Title: Proteome of the left frontal lobe of a human fetus at gestational week 9 [1-246 of 2957]

Tissue from the front of the left frontal lobe was taken from a human fetus at 9 weeks of gestation, obtained after an induced pregnancy termination, and analysed by label-free proteomics. At this late first-trimester stage the cortex is still smooth and is dominated by proliferating progenitors and newly born, migrating neurons. The right frontal lobe of the same fetus was sampled separately to look for early left–right differences.

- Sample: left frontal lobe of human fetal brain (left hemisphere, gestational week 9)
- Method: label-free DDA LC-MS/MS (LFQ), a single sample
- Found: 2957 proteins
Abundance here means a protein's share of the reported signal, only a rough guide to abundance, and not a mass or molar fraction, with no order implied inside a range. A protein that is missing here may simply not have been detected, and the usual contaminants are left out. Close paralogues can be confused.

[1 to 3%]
- Actin, alpha cardiac muscle 1 (ACTC1/ACTG2/ACTA2/…) [P68032]
- Actin, cytoplasmic 2 (ACTG1) [P63261]
- Albumin (ALB) [P02768]
- Histone H2A type 1-J (H2AC14/H2AC12/H2AJ/…) [Q99878]
- Histone H2B type 1-H (H2BC9/H2BC18) [Q93079]
- Histone H3.3 (H3-3A) [P84243]
- Histone H4 (H4C1) [P62805]
- Hemoglobin subunit gamma-1 (HBG1) [P69891]
- Ubiquitin-ribosomal protein eS31 fusion protein (RPS27A/UBA52/UBB/…) [P62979]
- Tubulin alpha-1A chain (TUBA1A/TUBA3D/TUBA3C/…) [Q71U36]
- Tubulin beta-2B chain (TUBB2B) [Q9BVA1]

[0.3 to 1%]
- Alpha-fetoprotein (AFP) [P02771]
- Brain acid soluble protein 1 (BASP1) [P80723]
- Calmodulin-3 (CALM3/CALM2/CALM1) [P0DP25]
- Cofilin-1 (CFL1) [P23528]
- Creatine kinase B-type (CKB) [P12277]
- Dihydropyrimidinase-related protein 1 (CRMP1) [Q14194]
- Exportin-2 (CSE1L) [P55060]
- Dihydropyrimidinase-related protein 2 (DPYSL2) [Q16555]
- Dihydropyrimidinase-related protein 5 (DPYSL5) [Q9BPU6]
- Elongation factor 1-alpha 1 (EEF1A1/EEF1A1P5) [P68104]
- Alpha-enolase (ENO1) [P06733]
- Glyceraldehyde-3-phosphate dehydrogenase (GAPDH) [P04406]
- Histone H1.2 (H1-2) [P16403]
- Histone H1.5 (H1-5) [P16401]
- Histone H2B type 1-O (H2BC17) [P23527]
- Histone H3-7 (H3-7) [Q5TEC6]
- Hemoglobin subunit alpha (HBA1) [P69905]
- Hemoglobin subunit epsilon (HBE1) [P02100]
- Hemoglobin subunit zeta (HBZ) [P02008]
- High mobility group protein B1 (HMGB1/HMGB1P1) [P09429]
- Heterogeneous nuclear ribonucleoproteins A2/B1 (HNRNPA2B1) [P22626]
- Heterogeneous nuclear ribonucleoprotein D0 (HNRNPD) [Q14103]
- Heterogeneous nuclear ribonucleoprotein K (HNRNPK) [P61978]
- Heat shock protein HSP 90-beta (HSP90AB1) [P08238]
- Heat shock cognate 71 kDa protein (HSPA8) [P11142]
- L-lactate dehydrogenase A chain (LDHA) [P00338]
- Myristoylated alanine-rich C-kinase substrate (MARCKS) [P29966]
- MARCKS-related protein (MARCKSL1) [P49006]
- Peptidyl-prolyl cis-trans isomerase A (PPIA) [P62937]
- Thymosin beta-10 (TMSB10) [P63313]
- Thymosin beta-4 (TMSB4X) [P62328]
- Tubulin alpha-1B chain (TUBA1B/TUBA4A) [P68363]
- Tubulin beta chain (TUBB) [P07437]
- Tubulin beta-4B chain (TUBB4B) [P68371]
- Vimentin (VIM) [P08670]
- 14-3-3 protein epsilon (YWHAE) [P62258]
- 14-3-3 protein zeta/delta (YWHAZ) [P63104]

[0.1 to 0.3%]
- S-adenosylhomocysteine hydrolase-like protein 1 (AHCYL1) [O43865]
- Activator of 90 kDa heat shock protein ATPase homolog 1 (AHSA1) [O95433]
- Alpha-2-HS-glycoprotein (AHSG) [P02765]
- Fructose-bisphosphate aldolase A (ALDOA) [P04075]
- Acidic leucine-rich nuclear phosphoprotein 32 family member A (ANP32A) [P39687]
- Apolipoprotein A-I (APOA1) [P02647]
- ATP synthase F(1) complex subunit alpha, mitochondrial (ATP5F1A) [P25705]
- ATP synthase F(1) complex subunit beta, mitochondrial (ATP5F1B) [P06576]
- Calreticulin (CALR) [P27797]
- Drebrin (DBN1) [Q16643]
- Putative hydrolase DDAH2 (DDAH2) [O95865]
- ATP-dependent RNA helicase A (DHX9) [Q08211]
- DnaJ homolog subfamily C member 7 (DNAJC7) [Q99615]
- Dihydropyrimidinase-related protein 3 (DPYSL3) [Q14195]
- Elongation factor 2 (EEF2) [P13639]
- Eukaryotic initiation factor 4A-I (EIF4A1) [P60842]
- Eukaryotic translation initiation factor 5A-1 (EIF5A/EIF5AL1) [P63241]
- Enhancer of rudimentary homolog (ERH) [P84090]
- Fatty acid-binding protein 5 (FABP5) [Q01469]
- Fatty acid-binding protein, brain (FABP7) [O15540]
- Fascin (FSCN1) [Q16658]
- Far upstream element-binding protein 1 (FUBP1) [Q96AE4]
- RNA-binding protein FUS (FUS) [P35637]
- Rab GDP dissociation inhibitor alpha (GDI1) [P31150]
- Rab GDP dissociation inhibitor beta (GDI2) [P50395]
- Guanine nucleotide-binding protein G(I)/G(S)/G(T) subunit beta-1 (GNB1) [P62873]
- Histone H1.10 (H1-10) [Q92522]
- Histone H2A.V (H2AZ2/H2AZ1) [Q71UI9]
- Hemoglobin subunit beta (HBB) [P68871]
- High mobility group protein B2 (HMGB2) [P26583]
- Non-histone chromosomal protein HMG-17 (HMGN2/HMGN3) [P05204]
- Heterogeneous nuclear ribonucleoprotein A0 (HNRNPA0) [Q13151]
- Heterogeneous nuclear ribonucleoprotein A1 (HNRNPA1/HNRNPA1L2) [P09651]
- Heterogeneous nuclear ribonucleoprotein A3 (HNRNPA3) [P51991]
- Heterogeneous nuclear ribonucleoproteins C1/C2 (HNRNPC/HNRNPCL4/HNRNPCL1/…) [P07910]
- Heterogeneous nuclear ribonucleoprotein D-like (HNRNPDL) [O14979]
- Heterogeneous nuclear ribonucleoprotein F (HNRNPF) [P52597]
- Heterogeneous nuclear ribonucleoprotein H (HNRNPH1) [P31943]
- Heterogeneous nuclear ribonucleoprotein L (HNRNPL) [P14866]
- Heterogeneous nuclear ribonucleoprotein M (HNRNPM) [P52272]
- Heterogeneous nuclear ribonucleoprotein U (HNRNPU) [Q00839]
- Heat shock protein HSP 90-alpha (HSP90AA1) [P07900]
- Heat shock protein beta-1 (HSPB1) [P04792]
- 60 kDa heat shock protein, mitochondrial (HSPD1) [P10809]
- Interleukin enhancer-binding factor 3 (ILF3) [Q12906]
- Importin-8 (IPO8) [O15397]
- Kinesin heavy chain isoform 5C (KIF5C) [O60282]
- L-lactate dehydrogenase B chain (LDHB) [P07195]
- Lamin-B1 (LMNB1) [P20700]
- Microtubule-associated protein 1B (MAP1B) [P46821]
- Microtubule-associated protein 2 (MAP2) [P11137]
- Matrin-3 (MATR3) [P43243]
- Methionine aminopeptidase 2 (METAP2) [P50579]
- Nucleosome assembly protein 1-like 1 (NAP1L1) [P55209]
- Neural cell adhesion molecule 1 (NCAM1) [P13591]
- Nucleoside diphosphate kinase A (NME1) [P15531]
- Nucleoside diphosphate kinase B (NME2) [P22392]
- Non-POU domain-containing octamer-binding protein (NONO) [Q15233]
- Nucleophosmin (NPM1) [P06748]
- Parkinson disease protein 7 (PARK7) [Q99497]
- Poly(rC)-binding protein 1 (PCBP1) [Q15365]
- Phosphatidylethanolamine-binding protein 1 (PEBP1) [P30086]
- Profilin-1 (PFN1) [P07737]
- Phosphoglycerate mutase 1 (PGAM1) [P18669]
- Phosphoglycerate kinase 1 (PGK1) [P00558]
- Pyruvate kinase PKM (PKM) [P14618]
- Plexin-B1 (PLXNB1) [O43157]
- Serine/threonine-protein phosphatase 2A 65 kDa regulatory subunit A alpha isoform (PPP2R1A) [P30153]
- Peroxiredoxin-1 (PRDX1) [Q06830]
- Peroxiredoxin-2 (PRDX2) [P32119]
- Prothymosin alpha (PTMA) [P06454]
- Parathymosin (PTMS) [P20962]
- GTP-binding nuclear protein Ran (RAN) [P62826]
- RNA-binding motif protein, X chromosome (RBMX) [P38159]
- Large ribosomal subunit protein uL14 (RPL23) [P62829]
- Large ribosomal subunit protein P2 (RPLP2) [P05387]
- Scaffold attachment factor B1 (SAFB) [Q15424]
- Alpha-1-antitrypsin (SERPINA1) [P01009]
- Protein SET (SET/SETSIP) [Q01105]
- Splicing factor, proline- and glutamine-rich (SFPQ) [P23246]
- Stathmin (STMN1) [P16949]
- Stathmin-2 (STMN2) [Q93045]
- Small ubiquitin-related modifier 2 (SUMO2/SUMO4) [P61956]
- Serotransferrin (TF) [P02787]
- Lamina-associated polypeptide 2, isoform alpha (TMPO) [P42166]
- Triosephosphate isomerase (TPI1) [P60174]
- Tropomyosin alpha-4 chain (TPM4) [P67936]
- Transcription intermediary factor 1-beta (TRIM28) [Q13263]
- Multifunctional methyltransferase subunit TRM112-like protein (TRMT112) [Q9UI30]
- Transthyretin (TTR) [P02766]
- Tubulin beta-3 chain (TUBB3) [Q13509]
- Tubulin beta-8 chain (TUBB8) [Q3ZCM7]
- Ubiquitin carboxyl-terminal hydrolase isozyme L1 (UCHL1) [P09936]
- Y-box-binding protein 1 (YBX1) [P67809]
- 14-3-3 protein beta/alpha (YWHAB) [P31946]
- 14-3-3 protein gamma (YWHAG) [P61981]
- 14-3-3 protein theta (YWHAQ) [P27348]
- Zinc finger RNA-binding protein (ZFR) [Q96KR1]

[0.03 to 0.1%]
- Annexin A2 (ANXA2/ANXA2P2) [P07355]
- Annexin A5 (ANXA5) [P08758]
- Apolipoprotein A-II (APOA2) [P02652]
- ADP-ribosylation factor 1 (ARF1/ARF3) [P84077]
- ADP-ribosylation factor 5 (ARF5) [P84085]
- Rho GDP-dissociation inhibitor 1 (ARHGDIA) [P52565]
- Barrier-to-autointegration factor (BANF1) [O75531]
- Adenylyl cyclase-associated protein 1 (CAP1) [Q01518]
- Caprin-1 (CAPRIN1) [Q14444]
- F-actin-capping protein subunit alpha-1 (CAPZA1) [P52907]
- T-complex protein 1 subunit beta (CCT2) [P78371]
- T-complex protein 1 subunit gamma (CCT3) [P49368]
- T-complex protein 1 subunit delta (CCT4) [P50991]
- T-complex protein 1 subunit zeta (CCT6A) [P40227]
- ATP-dependent RNA helicase DDX1 (DDX1) [Q92499]
- Probable ATP-dependent RNA helicase DDX17 (DDX17) [Q92841]
- Spliceosome RNA helicase DDX39B (DDX39B) [Q13838]
- Elongation factor 1-delta (EEF1D) [P29692]
- Ezrin (EZR) [P15311]
- Neuromodulin (GAP43) [P17677]
- Glutathione S-transferase P (GSTP1) [P09211]
- High mobility group protein HMGI-C (HMGA2) [P52926]
- High mobility group protein B3 (HMGB3) [O15347]
- Heterogeneous nuclear ribonucleoprotein A/B (HNRNPAB) [Q99729]
- Heterogeneous nuclear ribonucleoprotein H3 (HNRNPH3) [P31942]
- Heterogeneous nuclear ribonucleoprotein R (HNRNPR) [O43390]
- Endoplasmin (HSP90B1) [P14625]
- Heat shock 70 kDa protein 1B (HSPA1B/HSPA1A) [P0DMV9]
- Endoplasmic reticulum chaperone BiP (HSPA5) [P11021]
- Isocitrate dehydrogenase [NADP], mitochondrial (IDH2) [P48735]
- Insulin-like growth factor 2 mRNA-binding protein 1 (IGF2BP1) [Q9NZI8]
- Interleukin enhancer-binding factor 2 (ILF2) [Q12905]
- KH domain-containing, RNA-binding, signal transduction-associated protein 1 (KHDRBS1) [Q07666]
- Far upstream element-binding protein 2 (KHSRP) [Q92945]
- Core histone macro-H2A.1 (MACROH2A1) [O75367]
- Microtubule-associated protein 4 (MAP4) [P27816]
- DNA replication licensing factor MCM2 (MCM2) [P49736]
- Malate dehydrogenase, cytoplasmic (MDH1) [P40925]
- Malate dehydrogenase, mitochondrial (MDH2) [P40926]
- Macrophage migration inhibitory factor (MIF) [P14174]
- Proliferation marker protein Ki-67 (MKI67) [P46013]
- Moesin (MSN) [P26038]
- Cytochrome c oxidase subunit 2 (MT-CO2) [P00403]
- Myosin light polypeptide 6 (MYL6) [P60660]
- Nascent polypeptide-associated complex subunit alpha, muscle-specific form (NACA) [E9PAV3]
- Nucleosome assembly protein 1-like 4 (NAP1L4) [Q99733]
- Nucleolin (NCL) [P19338]
- Nestin (NES) [P48681]
- Bifunctional phosphoribosylaminoimidazole carboxylase/phosphoribosylaminoimidazole succinocarboxamide synthetase (PAICS) [P22234]
- Poly [ADP-ribose] polymerase 1 (PARP1) [P09874]
- Poly(rC)-binding protein 2 (PCBP2) [Q15366]
- Proliferating cell nuclear antigen (PCNA) [P12004]
- Protein disulfide-isomerase A3 (PDIA3) [P30101]
- Protein disulfide-isomerase A6 (PDIA6) [Q15084]
- Profilin-2 (PFN2) [P35080]
- D-3-phosphoglycerate dehydrogenase (PHGDH) [O43175]
- Inorganic pyrophosphatase (PPA1) [Q15181]
- Proteasome subunit alpha type-5 (PSMA5) [P28066]
- Polypyrimidine tract-binding protein 1 (PTBP1) [P26599]
- Ras-related protein Rab-1A (RAB1A) [P62820]
- Ras-related protein Rab-6A (RAB6A) [P20340]
- Ran-specific GTPase-activating protein (RANBP1) [P43487]
- Histone-binding protein RBBP4 (RBBP4) [Q09028]
- Large ribosomal subunit protein uL5 (RPL11) [P62913]
- Large ribosomal subunit protein uL11 (RPL12) [P30050]
- Large ribosomal subunit protein eL19 (RPL19) [P84098]
- Large ribosomal subunit protein eL22 (RPL22) [P35268]
- Large ribosomal subunit protein uL23 (RPL23A) [P62750]
- Large ribosomal subunit protein eL30 (RPL30) [P62888]
- Large ribosomal subunit protein eL8 (RPL7A) [P62424]
- Large ribosomal subunit protein uL10 (RPLP0/RPLP0P6) [P05388]
- Small ribosomal subunit protein eS12 (RPS12) [P25398]
- Small ribosomal subunit protein uS11 (RPS14) [P62263]
- Small ribosomal subunit protein uS13 (RPS18) [P62269]
- Small ribosomal subunit protein uS3 (RPS3) [P23396]
- Small ribosomal subunit protein eS4, X isoform (RPS4X) [P62701]
- Small ribosomal subunit protein uS7 (RPS5) [P46782]
- Small ribosomal subunit protein eS8 (RPS8) [P62241]
- Small ribosomal subunit protein uS2 (RPSA) [P08865]
- Reticulon-1 (RTN1) [Q16799]
- Septin-7 (SEPTIN7) [Q16181]
- SERPINE1 mRNA-binding protein 1 (SERBP1) [Q8NC51]
- Secreted frizzled-related protein 1 (SFRP1) [Q8N474]
- Small nuclear ribonucleoprotein Sm D2 (SNRPD2) [P62316]
- Small nuclear ribonucleoprotein Sm D3 (SNRPD3) [P62318]
- Superoxide dismutase [Cu-Zn] (SOD1) [P00441]
- Serine/arginine-rich splicing factor 1 (SRSF1) [Q07955]
- Hsc70-interacting protein (ST13/ST13P5/ST13P4) [P50502]
- Stress-induced-phosphoprotein 1 (STIP1) [P31948]
- Heterogeneous nuclear ribonucleoprotein Q (SYNCRIP) [O60506]
- Transketolase (TKT) [P29401]
- Thymosin beta-15B (TMSB15B/TMSB15A) [P0CG35]
- Titin (TTN) [Q8WZ42]
- Tubulin beta-4A chain (TUBB4A) [P04350]
- Thioredoxin (TXN) [P10599]
- Ubiquitin-like modifier-activating enzyme 1 (UBA1) [P22314]
- Transitional endoplasmic reticulum ATPase (VCP) [P55072]
- Non-selective voltage-gated ion channel VDAC1 (VDAC1) [P21796]
- X-ray repair cross-complementing protein 6 (XRCC6) [P12956]
- 14-3-3 protein eta (YWHAH) [Q04917]

Alongside histones, actins and tubulins, the most abundant proteins include markers of immature, growing neurons and progenitors, such as DPYSL5, CRMP1, TUBB2B, MARCKS, BASP1 and vimentin. Embryonic and fetal haemoglobins (HBE1, HBZ, HBG1), alpha-fetoprotein and albumin come from the fetal blood that perfuses the tissue, not from brain cells.